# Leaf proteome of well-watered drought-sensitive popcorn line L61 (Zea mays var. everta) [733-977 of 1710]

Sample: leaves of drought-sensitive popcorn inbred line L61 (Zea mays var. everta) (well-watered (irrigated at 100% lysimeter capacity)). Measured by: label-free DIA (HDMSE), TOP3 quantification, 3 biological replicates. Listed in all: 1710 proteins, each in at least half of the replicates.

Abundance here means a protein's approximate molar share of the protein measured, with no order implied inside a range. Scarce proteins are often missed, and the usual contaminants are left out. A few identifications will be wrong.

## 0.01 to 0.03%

| gene name | protein id | description |
| --- | --- | --- |
| A0A1X7YF30 | A0A1X7YF30 | Epimerase domain-containing protein |
| A0A1X8LR70 | A0A1X8LR70 | Uncharacterized protein |
| AMADH1B | G5DDC2 | Aminoaldehyde dehydrogenase 1b |
| CALR | CALR | Calreticulin |
| CATA1 | CATA1 | Catalase isozyme 1 |
| CH62 | CH62 | Chaperonin CPN60-2, mitochondrial |
| FTRV | FTRV | Ferredoxin-thioredoxin reductase, variable chain |
| G6PI | G6PI | Glucose-6-phosphate isomerase, cytosolic |
| GLNA1 | GLNA1 | Glutamine synthetase root isozyme 1 |
| GSTF4 | GSTF4 | Glutathione S-transferase 4 |
| LOC100125638 | B8A2L4 | Starch synthase, chloroplastic/amyloplastic |
| LOC100191240 | B4FNF9 | Putative aldo-keto reductase 4 |
| LOC100191322 | B4F8E3 | Electron transfer flavoprotein subunit alpha |
| LOC100191375 | B4F8L0 | Membrane-associated protein VIPP1 chloroplastic |
| LOC100191942 | C0P758 | Malic enzyme |
| LOC100192603 | B4FUT1 | Peroxidase |
| LOC100192774 | B6SZS2 | 30S ribosomal protein S4, chloroplastic |
| LOC100192878 | B6SJ08 | 60S ribosomal protein L18 |
| LOC100192949 | B4FD90 | 40S ribosomal protein S19 |
| LOC100193000 | A0A1D6ETY2 | Triose phosphate isomerase2 |
| LOC100193256 | C0PHQ7 | Subtilisin-like serine endopeptidase family protein |
| LOC100193286 | B4FEH1 | Putative fructokinase-6 chloroplastic |
| LOC100193890 | C0P4P5 | Non-reducing end alpha-L-arabinofuranosidase |
| LOC100194050 | C0P4Z5 | Phosphoenolpyruvate carboxylase family protein |
| LOC100194135 | B4FHK4 | Natterin-4 |
| LOC100194151 | B4FHM1 | Cytochrome c1 1 heme protein mitochondrial |
| LOC100194152 | B4FHM4 | Thioredoxin superfamily protein |
| LOC100216869 | B6SII7 | 40S ribosomal protein S15 |
| LOC100216924 | B4FKH7 | Cytochrome B5 isoform D |
| LOC100216946 | B4FKM1 | Guanine nucleotide-binding protein beta subunit-like protein |
| LOC100217040 | B4FL28 | Isovaleryl-CoA dehydrogenase mitochondrial |
| LOC100272259 | C0HFM6 | Chaperonin CPN60-like 2 mitochondrial |
| LOC100272318 | B4FMY7 | RNA-binding protein CP33 chloroplastic |
| LOC100272563 | B4FH88 | Methenyltetrahydrofolate cyclohydrolase |
| LOC100272721 | B4FTQ1 | Arginase 1 mitochondrial |
| LOC100272845 | B4FR47 | Fructose-bisphosphate aldolase |
| LOC100273254 | B4FU15 | Extensin-like protein |
| LOC100273459 | B4FVP6 | Electron carrier/ electron transporter/ iron ion binding protein |
| LOC100274270 | B4FZV7 | Ribosomal protein L19 |
| LOC100274448 | B4F9I1 | Alpha/beta-Hydrolases superfamily protein |
| LOC100274592 | K7V067 | Isocitrate dehydrogenase |
| LOC100275372 | B4FUK7 | Hydroxyproline-rich glycoprotein family protein |
| LOC100276346 | A0A1D6EBV6 | Gut esterase 1 |
| LOC100276774 | A0A1D6M2W3 | Heavy metal transport/detoxification superfamily protein |
| LOC100276924 | B4FK45 | Metallo-hydrolase/oxidoreductase superfamily protein |
| LOC100278102 | K7U311 | Uncharacterized protein |
| LOC100279085 | K7UBE8 | Outer envelope protein 64 chloroplastic |
| LOC100279351 | A0A1D6E530 | Peroxidase |
| LOC100279549 | B6T9P0 | UDP-glucose 6-dehydrogenase |
| LOC100279573 | B7ZWY9 | Citrate synthase |
| LOC100279740 | B6SK03 | Ubiquitin-conjugating enzyme E2 variant 1C |
| LOC100280296 | B8A312 | Glucose-6-phosphate 1-epimerase |
| LOC100280324 | B8A372 | Succinate dehydrogenase [ubiquinone] flavoprotein subunit, mitochondrial |
| LOC100280388 | B4FST4 | SKP1-like protein |
| LOC100280465 | B6SGJ5 | Ectonucleotide pyrophosphatase/phosphodiesterase 1 |
| LOC100280528 | B6SHT0 | OB-fold nucleic acid binding domain containing protein |
| LOC100280585 | B6SJ21 | Guanine nucleotide-binding protein beta subunit-like protein |
| LOC100280624 | B6TFG5 | Dihydrolipoyllysine-residue succinyltransferase |
| LOC100281241 | B4FMY6 | V-type proton ATPase subunit C |
| LOC100281242 | B4FL09 | Adenylate kinase |
| LOC100281254 | C0P6B2 | Glyceraldehyde-3-phosphate dehydrogenase-like family protein |
| LOC100281336 | K7TH21 | Putative cinnamyl-alcohol dehydrogenase family protein |
| LOC100281340 | B6SUH9 | PsbP domain-containing protein 3 chloroplastic |
| LOC100282116 | B4FN43 | Haloacid dehalogenase-like hydrolase domain-containing protein Sgpp |
| LOC100282145 | B6T420 | Cp protein |
| LOC100282189 | B4FTP2 | Thioredoxin-like protein CDSP32 chloroplastic |
| LOC100282207 | A0A1D6Q3E2 | 2-hydroxy-3-oxopropionate reductase |
| LOC100282495 | B6T828 | Grx_C4-glutaredoxin subgroup I |
| LOC100282568 | B4FS03 | Adenine phosphoribosyltransferase |
| LOC100282592 | C4JBB4 | Co-chaperone protein SBA1 |
| LOC100282728 | B4FMP6 | NAD(P)-linked oxidoreductase superfamily protein |
| LOC100282762 | B6TB61 | Ubiquitin receptor RAD23 |
| LOC100282838 | B6TBW4 | ERBB-3 BINDING PROTEIN 1 |
| LOC100282910 | B6TCN7 | Threonine endopeptidase |
| LOC100283007 | B6TDR5 | Geranylgeranyl reductase |
| LOC100283064 | A0A1D6E3W6 | Acetylglutamate kinase |
| LOC100283093 | B6TEK2 | GroES-like zinc-binding alcohol dehydrogenase family protein |
| LOC100283101 | B4FU90 | 60S ribosomal protein L18a |
| LOC100283376 | B6THR9 | 3-isopropylmalate dehydrogenase |
| LOC100283545 | C0PC17 | Thylakoid lumenal 15.0 kDa protein 2 chloroplastic |
| LOC100283562 | B6TJH7 | Pyridoxal kinase |
| LOC100283777 | B4FUZ5 | 30S ribosomal protein S1 |
| LOC100283841 | B4FUE0 | Obg-like ATPase 1 |
| LOC100283981 | B4FN21 | Proteasome subunit beta |
| LOC100283991 | B6TNV8 | Shikimate kinase family protein |
| LOC100284080 | B4FRC9 | Transaldolase |
| LOC100284083 | K7UIX3 | Putative plastid-lipid-associated protein 2 chloroplastic |
| LOC100284372 | B4FL49 | Nascent polypeptide-associated complex subunit beta |
| LOC100284493 | A0A1D6QQE0 | Acetyltransferase component of pyruvate dehydrogenase complex |
| LOC100284707 | B6TWN7 | Elongation factor 1-alpha |
| LOC100284805 | B6TXM6 | 10-deacetylbaccatin III 10-O-acetyltransferase |
| LOC100284811 | A0A1D6I9U6 | Phosphatase DCR2 |
| LOC100284812 | K7UWX4 | GrpE protein homolog |
| LOC100284826 | B4FRH5 | Succinate--CoA ligase |
| LOC100285201 | B6TMW7 | Transaminase/ transferase, transferring nitrogenous groups |
| LOC100285213 | B6U237 | Heat shock 70 kDa protein 14 |
| LOC100285293 | A0A1D6MIP4 | 1-aminocyclopropane-1-carboxylate oxidase |
| LOC100285301 | A0A1D6N2M7 | Rieske domain containing protein |
| LOC100285365 | B4FWD0 | NAD(P)H dehydrogenase (quinone) |
| LOC100285485 | A0A1D6H5M1 | Chalcone-flavonone isomerase family protein |
| LOC100285758 | B4FUK2 | Peptidylprolyl isomerase |
| LOC100285866 | B6UAW2 | Zinc-binding protein |
| LOC100285908 | A0A1D6JIH7 | Opaque endosperm7 |
| LOC100285986 | A0A1D6G9Q0 | Proteasome subunit alpha type |
| LOC100286216 | B6UG22 | Small nuclear ribonucleoprotein Sm D1 |
| LOC100286342 | B4FRQ7 | Proteasome subunit beta |
| LOC100382120 | C0P4M0 | Monodehydroascorbate reductase 1 peroxisomal |
| LOC100382880 | A0A1D6GQ42 | Cell division cycle protein 48 |
| LOC100383462 | A0A1D6KJ54 | L-ascorbate peroxidase |
| LOC100383847 | K7TJV6 | 2-oxoglutarate dehydrogenase E1 component |
| LOC100384355 | A0A1D6L8E2 | Cytochrome b-c1 complex subunit 7 |
| LOC100384514 | C0P869 | Dihydroxy-acid dehydratase chloroplastic |
| LOC100384708 | K7VCJ9 | Phosphoenolpyruvate carboxylase |
| LOC100500945 | B4F938 | Coproporphyrinogen oxidase |
| LOC100501386 | A0A1D6FA18 | Alanine amino transferase8 |
| LOC100501719 | A0A1D6FI07 | Dihydrolipoyl dehydrogenase |
| LOC100502178 | B6U666 | Fructokinase-1 |
| LOC100502254 | C4J093 | Adenylate kinase |
| LOC100502334 | C4JAI3 | Cyclase family protein |
| LOC103625791 | A0A1D6GF42 | 40S ribosomal protein S2-1 |
| LOC103630368 | A0A1D6M4H1 | Guanosine nucleotide diphosphate dissociation inhibitor |
| LOC103634744 | K7V9L0 | Peptidylprolyl isomerase |
| LOC103636414 | K7V2Q9 | 4-diphosphocytidyl-2C-methyl-D-erythritol synthase |
| LOC103639463 | C4IYM7 | Mitochondrial outer membrane protein porin 2 |
| LOC103643291 | B6SRI4 | 14-3-3-like protein |
| LOC103646212 | A0A1D6E5Z5 | Adenosine kinase |
| LOC103651256 | B6T8U0 | Plasminogen activator inhibitor 1 RNA-binding protein |
| LOC541818 | B4FMS7 | Prohibitin |
| LOC541946 | K7TIN2 | Glycine cleavage system P protein |
| LOC542177 | C0PGG5 | Pyruvate kinase |
| LOC542364 | B6SUD1 | Alcohol dehydrogenase 2 |
| LOC542412 | K7VJ77 | Porin1 |
| LOC542656 | B7ZXD5 | Methenyltetrahydrofolate cyclohydrolase |
| LOC542698 | B4FID6 | Isocitrate dehydrogenase |
| LOC732785 | A0A1D6EXF1 | PDK regulatory protein1 |
| mbd115 | Q5I204 | Brain acid soluble protein 1 |
| NDHH | NDHH | NAD(P)H-quinone oxidoreductase subunit H, chloroplastic |
| NIR | NIR | Ferredoxin--nitrite reductase, chloroplastic |
| PHB1 | Q9M589 | Prohibitin |
| PP2C28 | B6U2F2 | Protein phosphatase |
| RK20 | RK20 | 50S ribosomal protein L20, chloroplastic |
| RL10 | RL10 | 60S ribosomal protein L10 |
| RR8 | RR8 | 30S ribosomal protein S8, chloroplastic |
| RS8 | RS8 | 40S ribosomal protein S8 |
| THI42 | THI42 | Thiamine thiazole synthase 2, chloroplastic |
| ZEAMMB73_Zm00001d001995 | A0A1D6DVF9 | p-loop containing nucleoside triphosphate hydrolase superfamily protein |
| ZEAMMB73_Zm00001d002326 | A0A1D6DZK5 | Adenosylmethionine aminotransferase1 |
| ZEAMMB73_Zm00001d002585 | A0A1D6E228 | Prolyl-tRNA synthetase |
| ZEAMMB73_Zm00001d003081 | B6THA1 | Glutaredoxin homolog1 |
| ZEAMMB73_Zm00001d003552 | A0A1D6E9S6 | RmlC-like cupins superfamily protein |
| ZEAMMB73_Zm00001d004568 | A0A1D6EGC6 | 60 kDa jasmonate-induced protein |
| ZEAMMB73_Zm00001d005762 | A0A1D6EPY9 | Alpha/beta-Hydrolases superfamily protein |
| ZEAMMB73_Zm00001d006085 | A0A1D6ESS5 | Proteasome endopeptidase complex |
| ZEAMMB73_Zm00001d007301 | A0A1D6F5C0 | Protein disulfide-isomerase |
| ZEAMMB73_Zm00001d007366 | A0A1D6F5N8 | Haloacid dehalogenase-like hydrolase domain-containing protein |
| ZEAMMB73_Zm00001d007884 | A0A1D6F9G8 | MD-2-related lipid recognition domain-containing protein / ML domain-containing protein |
| ZEAMMB73_Zm00001d008610 | B4FJ38 | Mitochondrial glycoprotein family protein |
| ZEAMMB73_Zm00001d010321 | A0A1D6FQE4 | Pyruvate, phosphate dikinase |
| ZEAMMB73_Zm00001d011178 | A0A1D6FXN0 | Cysteine sulfinate desulfinase/cysteine desulfurase and related enzymes |
| ZEAMMB73_Zm00001d011713 | A0A1D6G392 | Myosin family protein with Dil domain |
| ZEAMMB73_Zm00001d012966 | A0A1D6GE72 | Actin-depolymerizing factor 10 |
| ZEAMMB73_Zm00001d013223 | A0A1D6GGM0 | Retrovirus-related Pol polyprotein LINE-1 |
| ZEAMMB73_Zm00001d013911 | A0A1D6GNJ8 | Malic enzyme |
| ZEAMMB73_Zm00001d014341 | B4FKV6 | Peroxidase |
| ZEAMMB73_Zm00001d014673 | A0A1D6GV12 | Eucaryotic initiation factor4 |
| ZEAMMB73_Zm00001d015366 | A0A1D6H1H5 | Hydroxymethylbilane synthase |
| ZEAMMB73_Zm00001d016118 | A0A1D6H5I4 | ATP synthase subunit 1 |
| ZEAMMB73_Zm00001d017118 | A0A1D6HCE4 | Protein HHL1 chloroplastic |
| ZEAMMB73_Zm00001d017522 | A0A1D6HFD0 | Tripeptidyl-peptidase II |
| ZEAMMB73_Zm00001d017985 | A0A1D6HJS4 | Pyruvate dehydrogenase E1 component subunit alpha |
| ZEAMMB73_Zm00001d018090 | A0A1D6HKP7 | Annexin |
| ZEAMMB73_Zm00001d018145 | A0A1D6HL34 | Presequence protease 2 chloroplastic/mitochondrial |
| ZEAMMB73_Zm00001d018230 | A0A1D6HLQ2 | Bifunctional D-cysteine desulfhydrase/1-aminocyclopropane-1-carboxylate deaminase mitochondrial |
| ZEAMMB73_Zm00001d018639 | A0A1D6HR58 | Pentatricopeptide repeat-containing protein ELI1 chloroplastic |
| ZEAMMB73_Zm00001d018936 | A0A1D6HTG4 | Ribose-5-phosphate isomerase |
| ZEAMMB73_Zm00001d019034 | B4FH44 | Thioredoxin |
| ZEAMMB73_Zm00001d019176 | A0A1D6HW14 | Glutaredoxin-dependent peroxiredoxin |
| ZEAMMB73_Zm00001d019262 | A0A1D6HWI7 | Proteasome endopeptidase complex |
| ZEAMMB73_Zm00001d019312 | A0A1D6HWS1 | Dirigent protein |
| ZEAMMB73_Zm00001d019534 | A0A1D6HY96 | Serine carboxypeptidase-like 19 |
| ZEAMMB73_Zm00001d019568 | A0A1D6HYS5 | Phosphoglucosamine mutase family protein |
| ZEAMMB73_Zm00001d021050 | A0A1D6I841 | Ribulose-phosphate 3-epimerase |
| ZEAMMB73_Zm00001d021615 | A0A1D6ICV7 | Cathepsin B-like cysteine proteinase 3 |
| ZEAMMB73_Zm00001d022622 | A0A1D6IPX0 | 3-dehydroquinate synthase chloroplastic |
| ZEAMMB73_Zm00001d023222 | A0A1D6IQN8 | E1 ubiquitin-activating enzyme |
| ZEAMMB73_Zm00001d023376 | C4J9Y2 | Aluminum-induced protein homolog1 |
| ZEAMMB73_Zm00001d023379 | A0A1D6IT47 | Pyruvate kinase |
| ZEAMMB73_Zm00001d024952 | A0A1D6J318 | Aconitate hydratase |
| ZEAMMB73_Zm00001d025617 | K7TPT6 | General regulatory factor2 |
| ZEAMMB73_Zm00001d027688 | A0A1D6JNT9 | Proteasome subunit alpha type |
| ZEAMMB73_Zm00001d028102 | A0A1D6JS29 | Outer mitochondrial membrane protein porin |
| ZEAMMB73_Zm00001d028377 | A0A1D6JVL9 | Small nuclear ribonucleoprotein Sm D3 |
| ZEAMMB73_Zm00001d028810 | A0A1D6JZR5 | LL-diaminopimelate aminotransferase chloroplastic |
| ZEAMMB73_Zm00001d028895 | A0A1D6K0D4 | ATP-dependent Clp protease proteolytic subunit |
| ZEAMMB73_Zm00001d029706 | A0A1D6K7C1 | Glutathione transferase39 |
| ZEAMMB73_Zm00001d031640 | B4F7Y1 | 60S ribosomal protein L7a |
| ZEAMMB73_Zm00001d031891 | A0A1D6KM09 | Peptidase M1 family protein |
| ZEAMMB73_Zm00001d032051 | A0A1D6KNA6 | Chlorophyll a-b binding protein, chloroplastic |
| ZEAMMB73_Zm00001d033747 | A0A1D6L1Z5 | Glutamine synthetase |
| ZEAMMB73_Zm00001d033983 | A0A1D6L3U7 | Aluminum induced protein with YGL and LRDR motifs |
| ZEAMMB73_Zm00001d034691 | A0A1D6LA42 | RAN GTPase-activating protein 2 |
| ZEAMMB73_Zm00001d034724 | A0A1D6LAC2 | 50S ribosomal protein L18 chloroplastic |
| ZEAMMB73_Zm00001d034790 | A0A1D6LBD6 | 40S ribosomal protein S4 |
| ZEAMMB73_Zm00001d034853 | A0A1D6LBY3 | Uncharacterized protein |
| ZEAMMB73_Zm00001d035400 | A0A1D6LGA0 | Cysteine-rich receptor-like protein kinase 10 |
| ZEAMMB73_Zm00001d035672 | A0A1D6LHS8 | NAD(P)-binding Rossmann-fold superfamily protein |
| ZEAMMB73_Zm00001d035756 | A0A1D6LII9 | Leucine-rich repeat (LRR) family protein |
| ZEAMMB73_Zm00001d036664 | A0A1D6LQ82 | Phosphoglucomutase (alpha-D-glucose-1,6-bisphosphate-dependent) |
| ZEAMMB73_Zm00001d036827 | A0A1D6LRY4 | Microtubule-associated protein MAP65-1a |
| ZEAMMB73_Zm00001d036858 | A0A1D6LS59 | 23-bisphosphoglycerate-independent phosphoglycerate mutase 1 |
| ZEAMMB73_Zm00001d037346 | A0A1D6LWU1 | Chromatin structure-remodeling complex protein SYD |
| ZEAMMB73_Zm00001d037693 | A0A1D6LZR4 | Malic enzyme |
| ZEAMMB73_Zm00001d037962 | A0A1D6M271 | Malic enzyme |
| ZEAMMB73_Zm00001d038652 | B6SHW5 | Thioredoxin H-type |
| ZEAMMB73_Zm00001d038867 | A0A1D6MBH1 | L-ascorbate peroxidase |
| ZEAMMB73_Zm00001d039020 | A0A1D6MCX0 | 60S ribosomal protein L18a-2 |
| ZEAMMB73_Zm00001d039106 | A0A1D6MDL2 | 40S ribosomal protein S12 |
| ZEAMMB73_Zm00001d039670 | A0A1D6MK68 | Phospholipase D |
| ZEAMMB73_Zm00001d039777 | A0A1D6ML43 | Cell number regulator 8 |
| ZEAMMB73_Zm00001d041290 | A0A1D6MVE7 | Methyl binding domain105 |
| ZEAMMB73_Zm00001d042540 | A0A1D6N519 | Linoleate 9S-lipoxygenase 1 |
| ZEAMMB73_Zm00001d042625 | A0A1D6N5J4 | Pectinesterase |
| ZEAMMB73_Zm00001d042772 | A0A1D6N6M3 | Ribosomal protein |
| ZEAMMB73_Zm00001d043195 | A0A1D6N9H5 | Metacaspase-6 |
| ZEAMMB73_Zm00001d043261 | A0A1D6N9T5 | Universal stress protein PHOS34 |
| ZEAMMB73_Zm00001d043465 | A0A1D6NC89 | 50S ribosomal protein L13 chloroplastic |
| ZEAMMB73_Zm00001d044211 | A0A1D6NJK9 | Phosphoglucomutase (alpha-D-glucose-1,6-bisphosphate-dependent) |
| ZEAMMB73_Zm00001d044224 | A0A1D6NJT2 | Cysteine sulfinate desulfinase/cysteine desulfurase and related enzymes |
| ZEAMMB73_Zm00001d044266 | A0A1D6NK06 | ATP-dependent zinc metalloprotease FTSH 4 mitochondrial |
| ZEAMMB73_Zm00001d044916 | A0A1D6NS96 | Acylaminoacyl-peptidase1 |
| ZEAMMB73_Zm00001d045315 | A0A1D6NV82 | Proteasome subunit beta |
| ZEAMMB73_Zm00001d046352 | A0A1D6P279 | Elongation factor 1-gamma 3 |
| ZEAMMB73_Zm00001d047479 | B6TIS2 | Superoxide dismutase |
| ZEAMMB73_Zm00001d047845 | K7VJL4 | Putative O-Glycosyl hydrolase superfamily protein |
| ZEAMMB73_Zm00001d048021 | C0P4G2 | Allene oxide synthase1 |
| ZEAMMB73_Zm00001d048253 | A0A1D6PIR3 | 40S ribosomal protein Sa-1 |
| ZEAMMB73_Zm00001d050967 | A0A1D6Q462 | Isocitrate dehydrogenase |
| ZEAMMB73_Zm00001d051112 | A0A1D6Q540 | RAN GTPase-activating protein 2 |
| ZEAMMB73_Zm00001d051203 | B4FUS5 | ATP-dependent Clp protease proteolytic subunit |
| ZEAMMB73_Zm00001d051211 | A0A1D6Q5M1 | Proteasome subunit alpha type |
| ZEAMMB73_Zm00001d051804 | A0A1D6Q9W2 | Glutamine synthetase |
| ZEAMMB73_Zm00001d052689 | A0A1D6QIT5 | Diadenosine tetraphosphate synthetase |
| ZEAMMB73_Zm00001d052855 | A0A1D6QKI4 | HSP protein |
| ZEAMMB73_Zm00001d053308 | A0A1D6QNS8 | 3-hydroxyacyl-CoA dehydrogenase |
| ZEAMMB73_Zm00001d053906 | A0A1D6QTC0 | Transcription regulator |